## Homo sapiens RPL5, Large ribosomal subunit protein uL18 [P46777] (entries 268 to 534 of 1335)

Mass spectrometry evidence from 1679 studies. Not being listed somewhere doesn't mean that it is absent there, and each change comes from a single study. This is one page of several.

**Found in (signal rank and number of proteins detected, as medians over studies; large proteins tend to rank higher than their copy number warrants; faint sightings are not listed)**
SK-N-BE(2) cells (Homo sapiens with Human alphaherpesvirus 3)	rank 200 of 5600 (1 study)
Caco-2 cells (Homo sapiens with Severe acute respiratory syndrome coronavirus 2)	rank 190 of 5100 (4 studies, 160 to 240)
BT-20 cells	rank 210 of 6000 (2 studies, 200 to 220)
skin organoid epidermis	rank 230 of 7100 (1 study)
HPDE cells	rank 140 of 2500 (1 study)
H1299 cells	rank 230 of 7300 (3 studies, 100 to 310)
colon cancer cells	rank 210 of 6100 (1 study)
Panc-1 cells	rank 200 of 5300 (9 studies, middle half 180 to 230)
HT-29 cells	rank 230 of 7100 (6 studies, 76 to 370)
HFFF-TERT fibroblasts	rank 230 of 6900 (2 studies, 130 to 320)
astrocytes	rank 170 of 4000 (3 studies, 110 to 310)
OE19 cells	rank 160 of 3200 (1 study)
H226 cells	rank 150 of 3100 (1 study)
dermal lymphatic endothelial cells	rank 190 of 4600 (1 study)
THP-1 cells (Homo sapiens with Mycobacterium marinum)	rank 150 of 3100 (1 study)
1BR3-hTERT cells	rank 240 of 7400 (1 study)
SUP-T1 cells	rank 140 of 2700 (2 studies, 140 to 150)
breast cell lines	rank 130 of 2300 (1 study)
IGROV1 cells	rank 200 of 5200 (1 study)
activated CD4+ T cells	rank 160 of 3400 (1 study)
HFFF-TERT fibroblasts (Homo sapiens with Vaccinia virus)	rank 230 of 6900 (2 studies, 120 to 340)
RS4;11 cells	rank 210 of 5800 (1 study)
92-1 cells	rank 150 of 2900 (1 study)
A1847 cells	rank 180 of 4400 (1 study)
OV81.2 cells	rank 240 of 7200 (1 study)
SNU-C5 cells (Homo sapiens with Escherichia coli)	rank 270 of 9100 (1 study)
peripheral blood AML blasts	rank 210 of 5500 (1 study)
cancer-associated fibroblasts	rank 230 of 6700 (2 studies, 200 to 250)
EOL-1 cells	rank 220 of 5900 (1 study)
tumor	rank 220 of 6200 (1 study)
SNU-387 cells	rank 220 of 6300 (2 studies, 160 to 280)
PL-21 cells	rank 210 of 5700 (1 study)
brainstem organoids	rank 160 of 3000 (1 study)
mobilized peripheral blood CD34+ cells	rank 260 of 8300 (1 study)
SK-HEP-1 cells	rank 170 of 3600 (1 study)
metastatic pancreatic ductal adenocarcinoma tumor	rank 240 of 7000 (1 study)
BPH1 cells	rank 110 of 1600 (1 study)
Patu-T cells	rank 150 of 2800 (1 study)
HSB-2 cells	rank 160 of 3300 (1 study)
HaCaT cells	rank 140 of 2300 (10 studies, middle half 110 to 210)
JJN-3 cells	rank 260 of 8400 (1 study)
LNCaP-abl cells	rank 120 of 1900 (1 study)
C1R cells	rank 140 of 2200 (1 study)
JHOC-5 cells	rank 240 of 6900 (2 studies, 200 to 280)
NB4 cells	rank 200 of 4900 (2 studies, 180 to 230)
head and neck squamous cell carcinoma tumor	rank 280 of 9200 (1 study)
AC16 cells	rank 230 of 6500 (2 studies, 230 to 240)
SeAx cells	rank 170 of 3500 (1 study)
NUGC cells	rank 140 of 2200 (1 study)
MOLM-13 cells	rank 200 of 4800 (4 studies, 110 to 340)
HPB-ALL cells	rank 170 of 3200 (1 study)
2102Ep cells	rank 170 of 3200 (1 study)
3D bone model	rank 170 of 3300 (1 study)
glioma stem cells	rank 250 of 7000 (3 studies, 81 to 360)
SK-MEL-239 cells	rank 200 of 4700 (1 study)
SUIT-2 cells	rank 140 of 2300 (2 studies, 120 to 160)
OMM2.3 cells	rank 170 of 3300 (1 study)
acute myeloid leukemia cells	rank 200 of 4300 (1 study)
Huh7 cells (Homo sapiens with Zika virus)	rank 130 of 1800 (1 study)
PC-3 cells	rank 230 of 5800 (10 studies, middle half 200 to 240)
Hep3B2.1-7 cells	rank 240 of 6600 (1 study)
IMR-90 cells	rank 260 of 7500 (1 study)
MRC-5 cells	rank 180 of 3500 (3 studies, 160 to 290)
NCI-H660 cells	rank 290 of 9500 (1 study)
RH36 cells	rank 200 of 4300 (1 study)
ALL-SIL cells	rank 170 of 3300 (1 study)
NIH:OVCAR-3 cells	rank 210 of 4900 (1 study)
HFF-1 cells	rank 210 of 4700 (4 studies, 190 to 260)
liver sinusoidal endothelial cells	rank 250 of 6800 (1 study)
intermediate monocytes	rank 200 of 4100 (1 study)
PL45 cells	rank 150 of 2500 (1 study)
leukemic stem/progenitor cells	rank 270 of 7800 (1 study)
HepG2 cells	rank 230 of 5700 (22 studies, middle half 180 to 280)
U2OS cells	rank 210 of 4800 (20 studies, middle half 160 to 310)
microglia	rank 260 of 7200 (1 study)
NT2 cells	rank 240 of 6100 (2 studies, 160 to 320)
testicular peritubular cells	rank 160 of 2600 (2 studies, 130 to 180)
SU.86.86 cells	rank 270 of 7900 (1 study)
LNCaP cells	rank 220 of 5000 (8 studies, middle half 170 to 260)
SET-2 cells	rank 240 of 5900 (1 study)
iPSC-derived cardiac cells	rank 260 of 6800 (1 study)
neural progenitor cells	rank 190 of 4000 (6 studies, 94 to 440)
SCaBER cells	rank 230 of 5400 (1 study)
Kasumi-1 cells	rank 210 of 4500 (3 studies, 190 to 310)
MM.1S cells	rank 230 of 5600 (8 studies, middle half 190 to 370)
H4 cells	rank 220 of 5100 (1 study)
HFE cells	rank 130 of 1700 (1 study)
cultured cancer cells	rank 290 of 8300 (1 study)
Huh7 cells (Homo sapiens with Dengue virus)	rank 140 of 1800 (1 study)
endothelial colony forming cells	rank 290 of 8300 (1 study)
KM12SM cells	rank 260 of 6700 (1 study)
hematopoietic stem cells	rank 190 of 3500 (1 study)
pluripotent stem cells	rank 240 of 5600 (1 study)
gingival fibroblasts (Homo sapiens with Human alphaherpesvirus 1)	rank 240 of 5200 (1 study)
retinal pigment epithelium	rank 280 of 7100 (1 study)
umbilical vein endothelial cells	rank 210 of 4100 (6 studies, 130 to 350)
HFF-1 cells (Homo sapiens with Human betaherpesvirus 5)	rank 230 of 5100 (1 study)
451Lu cells	rank 210 of 4000 (1 study)
HPNE cells	rank 170 of 2600 (2 studies, 130 to 210)
LOUCY cells	rank 200 of 3600 (1 study)
HD-MB03 cells	rank 220 of 4300 (2 studies, 160 to 280)
HCC38 cells	rank 100 of 960 (1 study)
HFF-1 cells (Homo sapiens with Monkeypox virus)	rank 180 of 3000 (1 study)
brain microvascular endothelial cells	rank 230 of 4900 (5 studies, 210 to 290)
MCF7 cells	rank 210 of 4100 (38 studies, middle half 180 to 280)
OMM2.5 cells	rank 190 of 3400 (1 study)
A2780 cells	rank 260 of 6100 (4 studies, 200 to 370)
UPMD2 cells	rank 190 of 3200 (1 study)
brain endothelial cells	rank 310 of 8500 (1 study)
OVCAR-8 cells	rank 260 of 6000 (3 studies, 120 to 280)
SNU-C5 cells	rank 300 of 8000 (1 study)
ME-1 cells	rank 260 of 5800 (1 study)
embryoid bodies	rank 290 of 7200 (1 study)
bone marrow mesenchymal progenitor cells	rank 200 of 3500 (1 study)
lentoid bodies	rank 320 of 8700 (1 study)
CD4+ CAR-T cells	rank 240 of 5100 (1 study)
WaGa cells (Homo sapiens with Merkel cell polyomavirus)	rank 220 of 4200 (1 study)
induced regulatory T cells	rank 200 of 3500 (1 study)
MOLT-4 cells	rank 260 of 5600 (2 studies, 160 to 360)
SW1463 cells	rank 320 of 8600 (1 study)
DKFZ-BT40 cells	rank 260 of 5600 (1 study)
neuroepithelial stem cells	rank 200 of 3200 (1 study)
KARPAS-45 cells	rank 200 of 3400 (1 study)
fibroblasts (Homo sapiens with Human betaherpesvirus 5)	rank 290 of 6900 (1 study)
QH cells	rank 210 of 3500 (1 study)
JSQ-3 cells	rank 200 of 3300 (1 study)
jejunal enteroids	rank 290 of 6700 (1 study)
C3A cells	rank 200 of 3400 (1 study)
ovarian clear cell carcinoma cells	rank 270 of 6100 (1 study)
iPSC-derived cardioids	rank 240 of 4600 (1 study)
A549 cells (Homo sapiens with Severe acute respiratory syndrome coronavirus 2)	rank 220 of 4100 (4 studies, 140 to 300)
differentiated neural progenitor cells	rank 270 of 5900 (1 study)
brain organoids (Homo sapiens with Oropouche virus)	rank 260 of 5200 (1 study)
U251 cells	rank 260 of 5400 (3 studies, 170 to 270)
umbilical cord blood	rank 160 of 2200 (1 study)
ovarian tumor	rank 300 of 7300 (3 studies, 210 to 350)
aortic endothelial cells	rank 280 of 6100 (2 studies, 230 to 320)
HFE145 cells	rank 170 of 2400 (1 study)
thymus	rank 200 of 3100 (1 study)
fibroblasts	rank 270 of 5700 (6 studies, 160 to 440)
KYSE-270 cells	rank 330 of 8300 (1 study)
pancreatic cancer cells	rank 280 of 6300 (3 studies, 60 to 610)
AML cells	rank 280 of 5800 (4 studies, 180 to 450)
iPSC-derived podocytes	rank 210 of 3400 (1 study)
Hs 766T cells	rank 180 of 2400 (2 studies, 170 to 190)
Huh7 cells (Homo sapiens with Poliovirus)	rank 150 of 1800 (1 study)
cerebral organoids	rank 270 of 5400 (9 studies, middle half 200 to 350)
T24 cells	rank 240 of 4400 (4 studies, 87 to 280)
UPMM3 cells	rank 210 of 3200 (1 study)
CD8+ CAR-T cells	rank 290 of 6400 (1 study)
neuroblastoma cells	rank 140 of 1600 (3 studies, 110 to 260)
SCC-25 cells	rank 210 of 3300 (1 study)
VL-17A cells	rank 290 of 6100 (1 study)
kidney endothelial cells	rank 340 of 8500 (1 study)
epidermis of skin equivalent	rank 220 of 3700 (1 study)
exocrine pancreas parenchyma	rank 180 of 2500 (1 study)
foreskin fibroblasts	rank 200 of 3000 (3 studies, 180 to 580)
embryo	rank 130 of 1200 (1 study)
placenta barrier model	rank 310 of 7000 (1 study)
KURAMOCHI cells	rank 260 of 5100 (1 study)
melanoma tumor	rank 200 of 2700 (1 study)
induced neurons	rank 290 of 5900 (5 studies, 250 to 730)
LN-229 cells	rank 170 of 2000 (2 studies, 130 to 200)
CHLA-266 cells	rank 200 of 2700 (1 study)
pancreatic stellate cells	rank 190 of 2600 (2 studies, 140 to 240)
PNT1A cells	rank 280 of 5300 (1 study)
cholangiocytes	rank 330 of 7500 (1 study)
AsPC-1 cells	rank 240 of 4000 (3 studies, 180 to 400)
hepatic stellate cells	rank 300 of 6400 (1 study)
myoblasts	rank 200 of 2700 (2 studies, 160 to 240)
RPE1 cells	rank 210 of 3000 (5 studies, 8 to 250)
BE(2)-C cells	rank 280 of 5400 (2 studies, 120 to 450)
LGG275 astrocytoma cells	rank 280 of 5300 (1 study)
ML-2 cells	rank 290 of 5800 (1 study)
iPSC-derived dopaminergic neurons	rank 360 of 8800 (1 study)
RPMI-8226 cells	rank 270 of 4900 (3 studies, 68 to 350)
memory T cells	rank 290 of 5500 (1 study)
spleen	rank 220 of 3200 (1 study)
Flp-In T-REx 293 cells	rank 350 of 8300 (1 study)
T-ALL cells	rank 270 of 4800 (2 studies, 260 to 270)
conventional CD4+ T cells	rank 210 of 3000 (1 study)
NCI-H23 cells	rank 290 of 5400 (2 studies, 280 to 300)
KGN cells	rank 250 of 4100 (3 studies, 210 to 280)
lung endothelial cells	rank 360 of 8500 (1 study)
HPAF-II cells	rank 200 of 2700 (3 studies, 180 to 230)
ascending colon	rank 180 of 2300 (1 study)
honeycomb cyst airway	rank 230 of 3500 (1 study)
hTERT-BJ-5ta fibroblasts	rank 190 of 2300 (1 study)
NCI-H929 cells	rank 360 of 8500 (1 study)
MCF10A cells	rank 230 of 3400 (11 studies, middle half 180 to 260)
coronary artery endothelial cells	rank 250 of 3900 (4 studies, 190 to 600)
LM3 cells	rank 290 of 5300 (1 study)
OVSAHO cells	rank 280 of 5000 (1 study)
A549-hACE2 cells (Homo sapiens with Severe acute respiratory syndrome coronavirus 2)	rank 330 of 6700 (1 study)
A549-hACE2 cells	rank 330 of 6700 (1 study)
skin fibroblasts	rank 250 of 3900 (10 studies, middle half 160 to 300)
MCF7 and T47D cells	rank 340 of 7400 (1 study)
exocrine pancreas	rank 310 of 5800 (2 studies, 180 to 430)
CD8+ T cell clones	rank 220 of 2800 (1 study)
HepAD38 cells	rank 270 of 4400 (1 study)
iPSC-derived cardiomyocytes	rank 280 of 4600 (8 studies, middle half 230 to 340)
lung adenocarcinoma cells	rank 310 of 5600 (3 studies, 140 to 400)
Panc 10.05 cells	rank 300 of 5500 (1 study)
myoblasts (Homo sapiens with Zika virus)	rank 240 of 3300 (1 study)
aortic smooth muscle cells	rank 300 of 5300 (1 study)
regulatory T cells	rank 230 of 3100 (1 study)
iPSC-derived astrocytes	rank 340 of 6800 (4 studies, 140 to 480)
cytotrophoblast progenitor cells	rank 220 of 2900 (1 study)
CD4+ T cells	rank 300 of 5200 (4 studies, 100 to 640)
low-density neutrophils	rank 240 of 3200 (1 study)
U-87 MG cells	rank 300 of 5200 (4 studies, 140 to 470)
pluripotent stem cell-derived neurons	rank 270 of 4100 (1 study)
SQ20B cells	rank 240 of 3200 (1 study)
epithelial cells	rank 220 of 2900 (1 study)
mammary xenograft tumor (Homo sapiens with Mus musculus)	rank 380 of 8100 (1 study)
cardiac endothelial cells	rank 390 of 8400 (1 study)
blastocyst	rank 320 of 5800 (1 study)
iPSC-derived neurons	rank 350 of 6800 (6 studies, 27 to 700)
nasal epithelium ALI culture (Homo sapiens with Severe acute respiratory syndrome coronavirus 2)	rank 280 of 4300 (1 study)
T cells	rank 260 of 3700 (7 studies, 130 to 410)
pheochromocytoma cells	rank 260 of 3600 (1 study)
liver endothelial cells	rank 390 of 8400 (1 study)
OV231 cells	rank 360 of 7200 (1 study)
NB1 cells	rank 390 of 8300 (2 studies, 230 to 560)
Merkel cell carcinoma xenograft tumor (Homo sapiens with Mus musculus)	rank 440 of 11000 (1 study)
UM-UC-3 cells	rank 280 of 4100 (2 studies, 150 to 400)
diffuse intrinsic pontine glioma cells	rank 220 of 2600 (1 study)
medulloblastoma tumor	rank 390 of 8300 (1 study)
blood outgrowth endothelial cells	rank 400 of 8300 (1 study)
TIG-3 cells	rank 350 of 6700 (1 study)
stratum corneum	rank 260 of 3500 (1 study)
Huh-7 Lunet cells	rank 230 of 2700 (1 study)
naive B cells	rank 250 of 3300 (2 studies, 210 to 290)
CFPAC-1 cells	rank 200 of 2200 (2 studies, 180 to 220)
Caki-2 cells	rank 200 of 2100 (2 studies, 170 to 230)
TT cells	rank 400 of 8100 (1 study)
intrahepatic cholangiocarcinoma cell lines	rank 230 of 2700 (1 study)
bone marrow	rank 270 of 3800 (2 studies, 260 to 280)
BT12 cells	rank 210 of 2400 (1 study)
COR-L24 cells	rank 410 of 8500 (1 study)
podocytes	rank 230 of 2700 (2 studies, 220 to 240)
pelvis	rank 330 of 5400 (1 study)
THP-1 macrophages	rank 280 of 4000 (10 studies, middle half 200 to 380)
MKN45 cells	rank 220 of 2400 (1 study)
peripheral blood leukocytes	rank 290 of 4100 (1 study)
HPAC cells	rank 220 of 2400 (3 studies, 170 to 470)
esophagus	rank 240 of 2800 (6 studies, 160 to 410)
UMRC-2 cells	rank 220 of 2400 (1 study)
hTERT RPE-1 cells	rank 380 of 7100 (3 studies, 130 to 460)
MKL-1 cells (Homo sapiens with Merkel cell polyomavirus)	rank 280 of 3900 (1 study)
Capan-2 cells	rank 220 of 2400 (3 studies, 170 to 280)
LM2 cells	rank 390 of 7400 (1 study)
nasal epithelium ALI culture	rank 300 of 4300 (1 study)
Ewing sarcoma xenograft tumors (Homo sapiens with Mus musculus)	rank 340 of 5600 (1 study)
PEO1 cells	rank 360 of 6300 (1 study)
triple-negative breast cancer cells	rank 220 of 2300 (1 study)
neural stem cell spheroids	rank 240 of 2600 (1 study)
bone marrow leukemic blasts	rank 220 of 2200 (1 study)
melanoma	rank 400 of 7300 (3 studies, 270 to 460)
BT-474 cells	rank 360 of 5800 (4 studies, 140 to 1100)
C-33 A cells	rank 170 of 1400 (1 study)
bone marrow stromal cells	rank 250 of 2800 (2 studies, 230 to 270)
pancreatic islets	rank 320 of 4700 (3 studies, 180 to 850)
amniotic fluid cells	rank 250 of 2700 (1 study)
bone marrow mesenchymal stromal cells	rank 330 of 4800 (2 studies, 250 to 410)
DKFZ-BT66 cells	rank 360 of 5700 (1 study)
iPSC-derived skeletal muscle cells	rank 160 of 1200 (1 study)